# ube2l3 (Ubiquitin conjugating enzyme E2 L3) in Xenopus tropicalis

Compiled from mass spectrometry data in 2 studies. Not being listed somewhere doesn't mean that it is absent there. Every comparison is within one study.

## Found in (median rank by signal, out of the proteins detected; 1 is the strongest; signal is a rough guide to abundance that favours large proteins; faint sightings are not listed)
- embryo; no. 740 of 1900 (1 study)
- toe tip; no. 930 of 2300 (1 study)
- toe tip with claw; no. 1100 of 2100 (1 study)
- back skin; no. 1200 of 2100 (1 study)

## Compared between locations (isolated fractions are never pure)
- clawless outer toe tips vs back skin [Xenopus tropicalis]: 1.9x higher (n=3)